# Mitogen-activated protein kinase kinase kinase 2 (Map3k2), Mus musculus

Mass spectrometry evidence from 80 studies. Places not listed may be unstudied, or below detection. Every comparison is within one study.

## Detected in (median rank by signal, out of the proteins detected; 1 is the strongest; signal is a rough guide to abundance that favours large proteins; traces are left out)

- brain interstitial fluid [#240 of 510 (1 study)]
- fetal liver HSPCs [#1300 of 3800 (1 study)]
- MIN6 cells [#2400 of 8300 (1 study)]
- Th17 cells [#2200 of 6000 (1 study)]
- induced regulatory T cells [#1900 of 3800 (1 study)]
- small intestine [#2800 of 6900 (1 study)]
- naive CD4+ T cells [#2300 of 4200 (2 studies, 1900 to 2600)]
- spinal cord macrophages [#3400 of 8400 (1 study)]
- subcutaneous adipose tissue [#3600 of 8700 (1 study)]
- visceral adipose tissue [#3600 of 8700 (1 study)]
- lung adenocarcinoma cells [#2900 of 5500 (1 study)]
- N9 microglia [#3100 of 6300 (1 study)]
- pelvis [#3100 of 6100 (1 study)]
- bone marrow-derived macrophages [#3600 of 8000 (2 studies, 3200 to 3900)]
- natural killer cells [#2700 of 4600 (1 study)]
- cortical astrocytes [#3400 of 6500 (1 study)]
- muscle stem cells [#3500 of 6900 (1 study)]
- pancreatic islets [#4000 of 8400 (3 studies, 3600 to 5600)]
- NIH-3T3 cells [#3300 of 5700 (1 study)]
- forearm bone [#3500 of 6400 (1 study)]
- kidney glomerulus [#4200 of 8800 (1 study)]
- NSC-34 cells [#3600 of 6300 (1 study)]
- brown adipose tissue [#3700 of 6600 (2 studies, 3200 to 4200)]
- activated CD4+ T cells [#3200 of 4800 (1 study)]
- lung fibroblasts [#3900 of 7100 (1 study)]
- cultured microglia [#3800 of 7000 (1 study)]
- intestine [#3700 of 6200 (2 studies, 2400 to 5000)]
- kidney [#4400 of 8600 (2 studies, 4300 to 4500)]
- BV-2 cells [#4400 of 8100 (1 study)]
- embryonic fibroblasts [#4100 of 6800 (6 studies, 1500 to 4500)]
- CD4+ T cells [#4300 of 7500 (2 studies, 3700 to 4900)]
- pancreatic cancer cells [#4200 of 7100 (1 study)]
- testis [#4900 of 9600 (2 studies, 4700 to 5100)]
- LM3 cells [#3900 of 5800 (1 study)]
- C2C12 cells [#4300 of 7200 (1 study)]
- femur [#4000 of 6200 (1 study)]
- small cell lung cancer cells [#4000 of 5700 (1 study)]
- CD8+ T cells [#4600 of 7700 (5 studies, 1200 to 5400)]
- mast cells [#4300 of 6600 (1 study)]
- liver [#4500 of 7100 (6 studies, 2600 to 5100)]
- tenocytes [#4300 of 6200 (1 study)]
- colon epithelial cells [#4800 of 7700 (1 study)]
- microglia [#4800 of 7400 (3 studies, 3800 to 5700)]
- lung [#5100 of 8200 (2 studies, 4500 to 5600)]
- ML-1 cells [#4700 of 7000 (1 study)]
- colon [#5500 of 9400 (2 studies, 5200 to 5800)]
- brain [#5000 of 7900 (2 studies, 3400 to 6700)]
- podocytes [#5100 of 7400 (1 study)]
- primary neurons [#5700 of 9200 (1 study)]
- cortical neurons [#5600 of 8600 (1 study)]
- fibroblasts [#5500 of 7900 (1 study)]
- hepatoma cells [#5700 of 8600 (1 study)]
- glomeruli [#6600 of 9700 (1 study)]

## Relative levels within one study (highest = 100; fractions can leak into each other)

- kidney 100, liver 87, brain 50

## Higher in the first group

- mouse EPP2 pancreatic cancer cells with doxycycline-induced Cas9 | Elp3 knockout vs control, both with 50 nM rapamycin | 1.5x (n=5)
- RNA-crosslinked protein interface fraction (OOPS) of mouse iKras pancreatic ductal adenocarcinoma cells | Kras G12D induction (doxycycline 24 h) vs uninduced | 1.6x (n=6)
- mini-gut organoids grown from mouse Lgr5+ intestinal stem cells in Matrigel | differentiated enterocyte-like state (Wnt inhibition with IWP-2) vs crypt-like state (Wnt stimulation with CHIR99021) | 2x (n=3)
- mini-gut organoids grown in Matrigel from mouse Lgr5+ intestinal stem cells | differentiated (Wnt inhibition, IWP-2) vs crypt-like (Wnt stimulation, CHIR99021) | 2.1x (n=3)
- kidney of male mice | ischemia-reperfusion injury vs sham, both on control diet | 1.6x (n=3)
- mouse kidney medullary (KM) cells | ethanol vs untreated, in wild-type cells | quantified only in WT EtOH (n=3)
- mouse kidney medullary (KM) cells | ethanol vs untreated, in Bbs4 knockout cells | quantified only in Bbs4 KO EtOH (n=3)
- sorted male germ cells from mouse testis | early diplotene vs late pachytene spermatocytes | 8.7x (n=3)

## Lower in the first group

- primary B cells from mouse lymph nodes | activated vs naive | 2.5x (n=3)
- B cells purified from lymph nodes of adult C57BL/6 mice | anti-IgM (40 h) vs naive | 1.9x (n=3)
- B cells purified from lymph nodes of adult C57BL/6 mice | anti-IgM + anti-CD40 (40 h) vs naive | 2.1x (n=3)
- B cells purified from lymph nodes of adult C57BL/6 mice | anti-IgM + anti-CD40 + IL-4 (40 h) vs naive | 1.6x (n=3)
- CD8+ T cells from wild-type mice | CD3/CD28 stimulation for 48 h vs not stimulated, Foxk1 knockout | 1.6x (n=4)
- EpCAM+ colonic epithelial cells sorted from distal colon of C57BL/6 mice | wild-type C. rodentium-attached cells (6 dpi) vs uninfected | 1.9x (n=3)
- EpCAM+ colonic epithelial cells sorted from distal colon of C57BL/6 mice | CRM12 C. rodentium-attached cells (6 dpi) vs uninfected | 2.2x (n=3)
- EpCAM+ colonic epithelial cells sorted from distal colon of C57BL/6 mice | C. rodentium-attached vs non-attached cells, CRM12 infection at 6 dpi | 1.4x (n=3)
- sorted male germ cells from mouse testis | zygotene vs leptotene spermatocytes | 2.9x (n=3)

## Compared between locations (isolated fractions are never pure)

- Mus musculus | kidney vs brain | 2x higher (n=2)
- Mus musculus | liver vs brain | 1.7x higher (n=2)

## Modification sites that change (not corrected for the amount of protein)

- S153 phosphorylation (Q61083): 3T3-L1 adipocytes differentiated in culture from fibroblasts | BCNU and auranofin (2 h) vs untreated, both stimulated with insulin | 1.8x higher (n=4)
- S153 phosphorylation (Q61083): mouse 3T3-L1 adipocytes differentiated in culture | insulin (100 nM, 10 min) vs no insulin, in control cells | 1.8x higher (n=6)
- S153 phosphorylation (Q61083): mouse 3T3-L1 adipocytes differentiated in culture | insulin (100 nM, 10 min) vs no insulin, in MPQ-treated cells | 1.7x higher (n=4)
- S153 phosphorylation (Q61083): mouse 3T3-L1 adipocytes differentiated in culture | insulin (100 nM, 10 min) vs no insulin, in antimycin A-treated cells | 2.1x higher (n=4)
- S153 phosphorylation (Q61083): mouse 3T3-L1 adipocytes differentiated in culture | chronic insulin vs untreated, both insulin-stimulated | 4.3x lower (n=4)
- S153 phosphorylation (Q61083): mouse 3T3-L1 adipocytes differentiated in culture | dexamethasone vs untreated, both unstimulated | 1.7x higher (n=4)
- S153 phosphorylation (Q61083): quiescent primary lung fibroblasts from mice, grown to confluence in culture | 450 mOsm/l medium vs 350 mOsm/l control, both at 37 °C | 2.1x higher (n=2)
- S153 phosphorylation (Q61083): mouse NIH3T3 cell clones stably expressing human Erk1 | day 3 vs day 1 after plating, Erk1 R84H | 3x lower (n=3)
- S153 phosphorylation (Q61083): mouse NIH3T3 cell clones stably expressing human Erk1 | BVD-523 vs no inhibitor, Erk1 R84S, day 3 | 5.4x lower (n=3)
- S239 phosphorylation (Q61083): quiescent primary lung fibroblasts from mice, grown to confluence in culture | 450 mOsm/l medium vs 350 mOsm/l control, both at 37 °C | 1.5x higher (n=2)
- S302 phosphorylation (Q61083): ULK1/ULK2 double knockout mouse embryonic fibroblasts | HBSS starvation (1 h) vs fed DMEM, in ULK1-re-expressing cells | 1.6x lower (n=5)
- S514 phosphorylation (Q61083): mouse Ba/F3 cells expressing FLT3-ITD with the insertion in the juxtamembrane domain | quizartinib (24 h) vs untreated | 2.3x lower (n=4)
- S514 phosphorylation (Q61083): mouse embryonic stem cells grown in SILAC medium | etoposide (0.5 µM, 4 h) vs untreated | 1.5x higher (n=2)
- T341 phosphorylation (Q61083): mouse 3T3-L1 adipocytes differentiated in culture | TNF vs untreated, both insulin-stimulated | 2.4x lower (n=4)